Mus musculus Dapk2 – Death-associated protein kinase 2

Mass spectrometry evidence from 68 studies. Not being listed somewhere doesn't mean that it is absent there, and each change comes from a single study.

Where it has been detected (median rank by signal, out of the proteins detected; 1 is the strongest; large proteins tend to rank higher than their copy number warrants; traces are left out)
• reticulocytes  rank 430 of 2000 (1 study)
• natural killer cells  rank 1600 of 4600 (2 studies, 1500 to 1700)
• blood myeloid cells  rank 2300 of 6000 (1 study)
• liver sinusoidal endothelial cells  rank 2500 of 6500 (1 study)
• lung  rank 2700 of 6300 (11 studies, middle half 2400 to 4200)
• intestinal epithelial cells  rank 2900 of 7300 (1 study)
• liver endothelial cells  rank 2300 of 4100 (1 study)
• bone marrow  rank 3300 of 7600 (2 studies, 2500 to 4100)
• spleen  rank 3400 of 7500 (9 studies, middle half 2400 to 4300)
• diaphragm  rank 3100 of 6100 (1 study)
• soleus muscle  rank 2800 of 5000 (2 studies, 2200 to 3400)
• colon  rank 3800 of 8800 (3 studies, 2200 to 4700)
• muscle stem cells  rank 3600 of 6900 (1 study)
• spermatocytes  rank 3700 of 7000 (1 study)
• thoracic aorta  rank 4000 of 7900 (1 study)
• colon epithelial cells  rank 4000 of 7700 (1 study)
• liver  rank 3800 of 6900 (10 studies, middle half 3400 to 5100)
• large intestine  rank 4000 of 7300 (1 study)
• pancreas  rank 4200 of 7900 (1 study)
• small intestine  rank 3400 of 5200 (1 study)
• kidney  rank 3900 of 5900 (5 studies, 2800 to 7000)
• MutuDC cells  rank 4100 of 6400 (1 study)
• spermatogonia  rank 4400 of 7300 (1 study)
• stomach  rank 4300 of 7100 (1 study)
• lung fibroblasts  rank 4400 of 7100 (1 study)
• T cells  rank 4800 of 7400 (1 study)
• glomeruli  rank 5500 of 9700 (1 study)
• subcutaneous adipose tissue  rank 5500 of 8700 (1 study)
• visceral adipose tissue  rank 5600 of 8700 (1 study)
• brown adipose tissue  rank 5500 of 7900 (1 study)
• kidney glomerulus  rank 5800 of 8800 (1 study)

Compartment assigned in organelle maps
• cytoplasm  liver

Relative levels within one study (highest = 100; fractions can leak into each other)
• spleen 100, lung 92, bone marrow 77, liver 47, down to brain 24

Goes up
• TLR9 ligand added vs none, in wild-type B cells stimulated with anti-IgM and anti-CD40 [splenic CD23+ B cells from mice, purified and stimulated in vitro]: 3.9× (n=4)
• TLR9 ligand added vs none, in Rock1 knockout B cells stimulated with anti-IgM and anti-CD40 [splenic CD23+ B cells from mice, purified and stimulated in vitro]: 4.1× (n=4)
• Zbed6 knockout vs wild type [C2C12 mouse myoblast cells]: 2.5×
• Dot1l knockout vs wild type [mouse CD8 T cells activated and expanded in culture for 8 days]: 1.9× (n=4)
• SGC-0946 vs DMSO [mouse CD8 T cells activated and expanded in culture for 8 days]: 1.8× (n=4)
• day 4 neutrophils vs day 0 progenitors, control cells [neutrophils differentiated from mouse Hoxb8 cells for 4 days vs mouse Hoxb8 cell-derived progenitors, before differentiation]: quantified only in d4 control (n=3)
• wild-type Citrobacter rodentium infection vs uninfected [intestinal epithelial cells isolated from the colon of mice]: 1.3× (n=2)
• Slc6a6 (TauT) knockout vs wild type [Lin-negative leukemia stem cells sorted from spleens of leukemic mice]: 2.4× (n=5)
• CCl4 vs olive oil control [liver of male C57BL/6 mice]: 1.4× (n=3)
• advanced NASH (fibrotic) vs normal [liver of mice]: 1.8× (n=8)
• hepatocyte-specific Atg7 knockout vs control [cytoplasmic fraction of livers from 3-month-old C57BL/6 mice]: 4×
• 32 °C vs 37 °C, both in 350 mOsm/l medium [quiescent primary lung fibroblasts from mice, grown to confluence in culture]: 1.4× (n=2)
• hypoxia vs normoxia, wild type [murine T cells]: 1.7× (n=4)

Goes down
• GATA-2 -77 enhancer mutant vs wild type [FACS-sorted blood progenitor cells from mice]: 3.3× (n=3)
• CD3/CD28 activation for 24 h vs non-stimulated, empty vector [primary CD4+ T cells from mice transduced with an empty vector]: 2.4× (n=4)
• CD3/CD28 activation for 48 h vs non-stimulated, empty vector [primary CD4+ T cells from mice transduced with an empty vector]: 2.8× (n=4)
• Usp30 knockout vs wild type, IL-2 maintained [in vitro activated cytotoxic T lymphocytes from mouse, maintained in IL-2]: 1.6× (n=4)
• hepatocyte Tsc1 knockout with RagA GTP vs wild type [livers of adult female mice after 24 h fasting]: 1.9× (n=4)
• bleomycin (21 days) vs PBS, in wild type [lung of adult C57BL/6J mice]: 1.3× (n=3)
• CpG vs mock [MutuDC dendritic cell line from mouse]: 4.5× (n=3)
• bafilomycin A1 vs mock [MutuDC dendritic cell line from mouse]: 2× (n=3)
• ERK inhibitor (24 h) vs DMSO [primary myoblasts isolated from mouse gastrocnemius muscle and expanded in culture]: 2.7× (n=3)
• zygotene vs leptotene spermatocytes [sorted male germ cells from mouse testis]: 2.2× (n=3)
• early pachytene vs zygotene spermatocytes [sorted male germ cells from mouse testis]: 1.8× (n=3)
• 4 weeks vs 1 week of age [spleen of C57BL/6J mice]: 1.7× (n=10)

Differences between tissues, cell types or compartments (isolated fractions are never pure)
• cTECs vs mTECs [Mus musculus]: 2.1× lower (n=3)
• lung vs liver, ZT7 [Mus musculus nuclear extract]: 5.1× higher (n=3)
• lung vs liver, ZT10 [Mus musculus nuclear extract]: 2.5× higher (n=3)

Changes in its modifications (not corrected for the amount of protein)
• S349 phosphorylation (Q8VDF3): HBSS starvation (1 h) vs fed DMEM, in ULK1-re-expressing cells [ULK1/ULK2 double knockout mouse embryonic fibroblasts]: 2.3× lower (n=5)
• S349 phosphorylation (Q8VDF3): long-acting glucagon analogue vs vehicle, chow diet [liver of mice]: 2.8× lower (n=4)
• S349 phosphorylation (Q8VDF3): 32 °C vs 37 °C, both in 350 mOsm/l medium [quiescent primary lung fibroblasts from mice, grown to confluence in culture]: 1.7× higher (n=2)